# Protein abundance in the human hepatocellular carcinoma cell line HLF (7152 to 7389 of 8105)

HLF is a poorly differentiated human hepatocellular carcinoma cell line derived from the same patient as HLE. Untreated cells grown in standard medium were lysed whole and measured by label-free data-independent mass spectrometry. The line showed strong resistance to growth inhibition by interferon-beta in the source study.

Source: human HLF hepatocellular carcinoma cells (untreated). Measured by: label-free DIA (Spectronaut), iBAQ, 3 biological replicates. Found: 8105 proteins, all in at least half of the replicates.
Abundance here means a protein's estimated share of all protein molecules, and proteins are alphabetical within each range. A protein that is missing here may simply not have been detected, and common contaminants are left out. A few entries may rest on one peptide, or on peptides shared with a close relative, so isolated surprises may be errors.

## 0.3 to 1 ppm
ABCA13 (ATP-binding cassette sub-family A member 13) [Q86UQ4]; ABCC5 (ATP-binding cassette sub-family C member 5) [O15440]; ABL1 (Tyrosine-protein kinase ABL1) [P00519]; ACVR1 (Activin receptor type-1) [Q04771]; ADAM15 (Disintegrin and metalloproteinase domain-containing protein 15) [Q13444]; ADAMTS1 (A disintegrin and metalloproteinase with thrombospondin motifs 1) [Q9UHI8]; ADGRG6 (Adhesion G-protein coupled receptor G6) [Q86SQ4]; AHDC1 (Transcription factor Gibbin) [Q5TGY3]; ALDH1A3 (Retinaldehyde dehydrogenase 3) [P47895]; ALPL (Alkaline phosphatase, tissue-nonspecific isozyme) [P05186]; ANKIB1 (Ankyrin repeat and IBR domain-containing protein 1) [Q9P2G1]; ANKS3 (Ankyrin repeat and SAM domain-containing protein 3) [Q6ZW76]; ARHGAP31 (Rho GTPase-activating protein 31) [Q2M1Z3]; ARID4A (AT-rich interactive domain-containing protein 4A) [P29374]; ARVCF (Splicing regulator ARVCF) [O00192].
ASAP2 (Arf-GAP with SH3 domain, ANK repeat and PH domain-containing protein 2) [O43150]; ATCAY (Caytaxin) [Q86WG3]; ATG14 (Beclin 1-associated autophagy-related key regulator) [Q6ZNE5]; ATP11A (Phospholipid-transporting ATPase IH) [P98196]; B3GNT2 (N-acetyllactosaminide beta-1,3-N-acetylglucosaminyltransferase 2) [Q9NY97]; B3GNTL1 (Queuosine-tRNA galactosyltransferase) [Q67FW5]; BCAS3 (BCAS3 microtubule associated cell migration factor) [Q9H6U6]; C2 (Complement C2) [P06681]; C2CD2 (C2 domain-containing protein 2) [Q9Y426]; C2CD2L (Phospholipid transfer protein C2CD2L) [O14523]; CCDC61 (Centrosomal protein CCDC61) [Q9Y6R9]; CCDC92 (Coiled-coil domain-containing protein 92) [Q53HC0]; CCNC (Cyclin-C) [P24863]; CCND3 (G1/S-specific cyclin-D3) [P30281]; CDK11A (Cyclin-dependent kinase 11A) [Q9UQ88].
CHST7 (Carbohydrate sulfotransferase 7) [Q9NS84]; CLCN5 (H(+)/Cl(-) exchange transporter 5) [P51795]; CPNE7 (Copine-7) [Q9UBL6]; DCAF15 (DDB1- and CUL4-associated factor 15) [Q66K64]; DCAF5 (DDB1- and CUL4-associated factor 5) [Q96JK2]; DCUN1D3 (DCN1-like protein 3) [Q8IWE4]; DEF6 (Differentially expressed in FDCP 6 homolog) [Q9H4E7]; DENND6A (Protein DENND6A) [Q8IWF6]; DEPDC1B (DEP domain-containing protein 1B) [Q8WUY9]; DGKH (Diacylglycerol kinase eta) [Q86XP1]; DNAJB5 (DnaJ homolog subfamily B member 5) [O75953]; DNM3 (Dynamin-3) [Q9UQ16]; DPEP2 (Dipeptidase 2) [Q9H4A9]; DPH3 (Diphthamide biosynthesis protein 3) [Q96FX2]; DYNC2H1 (Cytoplasmic dynein 2 heavy chain 1) [Q8NCM8].
E2F4 (Transcription factor E2F4) [Q16254]; EBF3 (Transcription factor COE3) [Q9H4W6]; EEIG2 (EEIG family member 2) [Q5T8I3]; EIF2AK3 (Eukaryotic translation initiation factor 2-alpha kinase 3) [Q9NZJ5]; ELAC1 (Zinc phosphodiesterase ELAC protein 1) [Q9H777]; EME1 (Structure-specific endonuclease subunit EME1) [Q96AY2]; ENC1 (Ectoderm-neural cortex protein 1) [O14682]; EPB41L5 (Band 4.1-like protein 5) [Q9HCM4]; EPC1 (Enhancer of polycomb homolog 1) [Q9H2F5]; EPC2 (Enhancer of polycomb homolog 2) [Q52LR7]; EPM2A (Laforin, isoform 9) [B3EWF7]; ERBB3 (Receptor tyrosine-protein kinase erbB-3) [P21860]; ERC2 (ERC protein 2) [O15083]; ETV6 (Transcription factor ETV6) [P41212]; EXO1 (Exonuclease 1) [Q9UQ84].
F13A1 (Coagulation factor XIII A chain) [P00488]; F3 (Tissue factor) [P13726]; FAM89A (Protein FAM89A) [Q96GI7]; FANCG (Fanconi anemia group G protein) [O15287]; FANCL (E3 ubiquitin-protein ligase FANCL) [Q9NW38]; FAS (Tumor necrosis factor receptor superfamily member 6) [P25445]; FBH1 (F-box DNA helicase 1) [Q8NFZ0]; FBXL20 (F-box/LRR-repeat protein 20) [Q96IG2]; FBXL22 (F-box and leucine-rich protein 22) [Q6P050]; FBXW5 (F-box/WD repeat-containing protein 5) [Q969U6]; FCGRT (IgG receptor FcRn large subunit p51) [P55899]; FGFR4 (Fibroblast growth factor receptor 4) [P22455]; FNIP1 (Folliculin-interacting protein 1) [Q8TF40]; FOXJ2 (Forkhead box protein J2) [Q9P0K8]; FOXO3B (Forkhead box protein O3B) [A0A2Z4LIS9].
FOXP4 (Forkhead box protein P4) [Q8IVH2]; FRAS1 (Extracellular matrix organizing protein FRAS1) [Q86XX4]; FRY (Protein furry homolog) [Q5TBA9]; GARNL3 (GTPase-activating Rap/Ran-GAP domain-like protein 3) [Q5VVW2]; GARRE1 (Granule associated Rac and RHOG effector protein 1) [O15063]; GAS2L3 (GAS2-like protein 3) [Q86XJ1]; GASK1B (Golgi-associated kinase 1B) [Q6UWH4]; GMEB1 (Glucocorticoid modulatory element-binding protein 1) [Q9Y692]; GON4L (GON-4-like protein) [Q3T8J9]; GPX6 (Glutathione peroxidase 6) [P59796]; HAUS7 (HAUS augmin-like complex subunit 7) [Q99871]; HDAC4 (Histone deacetylase 4) [P56524]; HELZ2 (3'-5' exoribonuclease HELZ2) [Q9BYK8]; HGSNAT (Heparan-alpha-glucosaminide N-acetyltransferase) [Q68CP4]; HLA-E (HLA class I histocompatibility antigen, alpha chain E) [P13747].
HOOK2 (Protein Hook homolog 2) [Q96ED9]; HSPA12B (Heat shock 70 kDa protein 12B) [Q96MM6]; HSPBAP1 (HSPB1-associated protein 1) [Q96EW2]; ICE2 (Little elongation complex subunit 2) [Q659A1]; ID3 (DNA-binding protein inhibitor ID-3) [Q02535]; IL17RA (Interleukin-17 receptor A) [Q96F46]; INPP5A (Inositol polyphosphate-5-phosphatase A) [Q14642]; ITGA9 (Integrin alpha-9) [Q13797]; KAT2A (Histone acetyltransferase KAT2A) [Q92830]; KBTBD6 (Kelch repeat and BTB domain-containing protein 6) [Q86V97]; KCTD1 (BTB/POZ domain-containing protein KCTD1) [Q719H9]; KDM5B (Lysine-specific demethylase 5B) [Q9UGL1]; KDM6A (Lysine-specific demethylase 6A) [O15550]; KIF18A (Kinesin-like protein KIF18A) [Q8NI77]; KMT2D (Histone-lysine N-methyltransferase 2D) [O14686].
LAMA5 (Laminin subunit alpha-5) [O15230]; LARP1B (La-related protein 1B) [Q659C4]; LIMK1 (LIM domain kinase 1) [P53667]; LMTK2 (Serine/threonine-protein kinase LMTK2) [Q8IWU2]; LOXL1 (Lysyl oxidase homolog 1) [Q08397]; LRRC58 (Leucine-rich repeat-containing protein 58) [Q96CX6]; LRRC8D (Volume-regulated anion channel subunit LRRC8D) [Q7L1W4]; LXN (Latexin) [Q9BS40]; MACIR (Macrophage immunometabolism regulator) [Q96GV9]; MAN2A2 (Alpha-mannosidase 2x) [P49641]; MAPK12 (Mitogen-activated protein kinase 12) [P53778]; MAPK6 (Mitogen-activated protein kinase 6) [Q16659]; MARCHF7 (E3 ubiquitin-protein ligase MARCHF7) [Q9H992]; MCAM (Cell surface glycoprotein MUC18) [P43121]; MCUB (Calcium uniporter regulatory subunit MCUb, mitochondrial) [Q9NWR8].
MDFIC (MyoD family inhibitor domain-containing protein) [Q9P1T7]; MED13 (Mediator of RNA polymerase II transcription subunit 13) [Q9UHV7]; MEX3C (RNA-binding E3 ubiquitin-protein ligase MEX3C) [Q5U5Q3]; MIER2 (Mesoderm induction early response protein 2) [Q8N344]; MINDY1 (Ubiquitin carboxyl-terminal hydrolase MINDY-1) [Q8N5J2]; MTRF1L (Peptide chain release factor 1-like, mitochondrial) [Q9UGC7]; MTSS2 (Protein MTSS 2) [Q765P7]; MUC19 (Mucin-19) [Q7Z5P9]; MYCBP2 (E3 ubiquitin-protein ligase MYCBP2) [O75592]; MYO5C (Unconventional myosin-Vc) [Q9NQX4]; MZT2A (Mitotic-spindle organizing protein 2A) [Q6P582]; NACC2 (Nucleus accumbens-associated protein 2) [Q96BF6]; NAV3 (Neuron navigator 3) [Q8IVL0]; NCAM2 (Neural cell adhesion molecule 2) [O15394]; NDFIP2 (NEDD4 family-interacting protein 2) [Q9NV92].
NFATC3 (Nuclear factor of activated T-cells, cytoplasmic 3) [Q12968]; NFIX (Nuclear factor 1 X-type) [Q14938]; NLRP7 (NACHT, LRR and PYD domains-containing protein 7) [Q8WX94]; OMA1 (Metalloendopeptidase OMA1, mitochondrial) [Q96E52]; P2RX4 (P2X purinoceptor 4) [Q99571]; PADI3 (Protein-arginine deiminase type-3) [Q9ULW8]; PATJ (InaD-like protein) [Q8NI35]; PCDHA2 (Protocadherin alpha-2) [Q9Y5H9]; PDE5A (cGMP-specific 3',5'-cyclic phosphodiesterase) [O76074]; PDSS1 (All trans-polyprenyl-diphosphate synthase PDSS1) [Q5T2R2]; PEX10 (Peroxisome biogenesis factor 10) [O60683]; PGM5 (Phosphoglucomutase-like protein 5) [Q15124]; PHAF1 (Phagosome assembly factor 1) [Q9BSU1]; PHC1 (Polyhomeotic-like protein 1) [P78364]; PHF19 (PHD finger protein 19) [Q5T6S3].
PHLDB3 (Pleckstrin homology-like domain family B member 3) [Q6NSJ2]; PHYKPL (5-phosphohydroxy-L-lysine phospho-lyase) [Q8IUZ5]; PLD2 (Phospholipase D2) [O14939]; PLXNA4 (Plexin-A4) [Q9HCM2]; PMS2CL (Protein PMS2CL) [Q68D20]; PPP1R9A (Neurabin-1) [Q9ULJ8]; PRICKLE2 (Prickle-like protein 2) [Q7Z3G6]; PRSS48 (Serine protease 48) [Q7RTY5]; PTPN3 (Tyrosine-protein phosphatase non-receptor type 3) [P26045]; PUS10 (tRNA pseudouridine synthase Pus10) [Q3MIT2]; RAB30 (Ras-related protein Rab-30) [Q15771]; RALGAPA1 (Ral GTPase-activating protein subunit alpha-1) [Q6GYQ0]; RAPGEF1 (Rap guanine nucleotide exchange factor 1) [Q13905]; RASA2 (Ras GTPase-activating protein 2) [Q15283]; RBBP8 (DNA endonuclease RBBP8) [Q99708].
RFX8 (DNA-binding protein RFX8) [Q6ZV50]; RFXANK (DNA-binding protein RFXANK) [O14593]; RHBDF2 (Inactive rhomboid protein 2) [Q6PJF5]; RMND5B (E3 ubiquitin-protein transferase RMND5B) [Q96G75]; RNF13 (E3 ubiquitin-protein ligase RNF13) [O43567]; RNF34 (E3 ubiquitin-protein ligase RNF34) [Q969K3]; RPL36A (Large ribosomal subunit protein eL42) [P83881]; RREB1 (Ras-responsive element-binding protein 1) [Q92766]; RYR3 (Ryanodine receptor 3) [Q15413]; S100A12 (Protein S100-A12) [P80511]; S100PBP (S100P-binding protein) [Q96BU1]; SAMD9 (Sterile alpha motif domain-containing protein 9) [Q5K651]; SAPCD2 (Suppressor APC domain-containing protein 2) [Q86UD0]; SARAF (Store-operated calcium entry-associated regulatory factor) [Q96BY9]; SDHAF1 (Succinate dehydrogenase assembly factor 1, mitochondrial) [A6NFY7].
SECISBP2L (Selenocysteine insertion sequence-binding protein 2-like) [Q93073]; SELENOK (Selenoprotein K) [Q9Y6D0]; SEMA4B (Semaphorin-4B) [Q9NPR2]; SERPING1 (Plasma protease C1 inhibitor) [P05155]; SETX (Probable helicase senataxin) [Q7Z333]; SGCE (Epsilon-sarcoglycan) [O43556]; SH2D5 (SH2 domain-containing protein 5) [Q6ZV89]; SIAE (Sialate O-acetylesterase) [Q9HAT2]; SLC25A44 (Solute carrier family 25 member 44) [Q96H78]; SLC30A5 (Proton-coupled zinc antiporter SLC30A5) [Q8TAD4]; SLC41A3 (Solute carrier family 41 member 3) [Q96GZ6]; SLC46A1 (Proton-coupled folate transporter) [Q96NT5]; SLC9A1 (Sodium/hydrogen exchanger 1) [P19634]; SLIT2 (Slit homolog 2 protein) [O94813]; SLX4IP (Protein SLX4IP) [Q5VYV7].
SMPD2 (Sphingomyelin phosphodiesterase 2) [O60906]; SMYD4 (Protein-lysine N-methyltransferase SMYD4) [Q8IYR2]; SPOP (Speckle-type POZ protein) [O43791]; SPRYD3 (SPRY domain-containing protein 3) [Q8NCJ5]; ST3GAL6 (Type 2 lactosamine alpha-2,3-sialyltransferase) [Q9Y274]; STK11 (Serine/threonine-protein kinase STK11) [Q15831]; TAB3 (TGF-beta-activated kinase 1 and MAP3K7-binding protein 3) [Q8N5C8]; TBC1D1 (TBC1 domain family member 1) [Q86TI0]; TCF7L2 (Transcription factor 7-like 2) [Q9NQB0]; TEAD3 (Transcriptional enhancer factor TEF-5) [Q99594]; TEPSIN (AP-4 complex accessory subunit Tepsin) [Q96N21]; TFEB (Transcription factor EB) [P19484]; THAP4 (Peroxynitrite isomerase THAP4) [Q8WY91]; TLE3 (Transducin-like enhancer protein 3) [Q04726]; TMEM101 (Transmembrane protein 101) [Q96IK0].
TMEM168 (Transmembrane protein 168) [Q9H0V1]; TMEM260 (Protein O-mannosyl-transferase TMEM260) [Q9NX78]; TMEM94 (Transmembrane protein 94) [Q12767]; TNRC6C (Trinucleotide repeat-containing gene 6C protein) [Q9HCJ0]; TOPAZ1 (Protein TOPAZ1) [Q8N9V7]; TRAPPC9 (Trafficking protein particle complex subunit 9) [Q96Q05]; TRPM4 (Transient receptor potential cation channel subfamily M member 4) [Q8TD43]; TSC1 (Hamartin) [Q92574]; TTC14 (Tetratricopeptide repeat protein 14) [Q96N46]; UNC93B1 (Protein unc-93 homolog B1) [Q9H1C4]; USP38 (Ubiquitin carboxyl-terminal hydrolase 38) [Q8NB14]; VCAN (Versican core protein) [P13611]; VPS54 (Vacuolar protein sorting-associated protein 54) [Q9P1Q0]; VPS8 (Vacuolar protein sorting-associated protein 8 homolog) [Q8N3P4]; WDR19 (WD repeat-containing protein 19) [Q8NEZ3].
WDR35 (WD repeat-containing protein 35) [Q9P2L0]; WDR7 (WD repeat-containing protein 7) [Q9Y4E6]; WRN (Bifunctional 3'-5' exonuclease/ATP-dependent helicase WRN) [Q14191]; XIRP1 (Xin actin-binding repeat-containing protein 1) [Q702N8]; ZDHHC12 (Palmitoyltransferase ZDHHC12) [Q96GR4]; ZHX1 (Zinc fingers and homeoboxes protein 1) [Q9UKY1]; ZNF169 (Zinc finger protein 169) [Q14929]; ZNF460 (Zinc finger protein 460) [Q14592]; ZNF574 (Zinc finger protein 574) [Q6ZN55]; ZNF644 (Zinc finger protein 644) [Q9H582]; ZNF710 (Zinc finger protein 710) [Q8N1W2]; ZNF771 (Zinc finger protein 771) [Q7L3S4]; ZNF813 (Zinc finger protein 813) [Q6ZN06].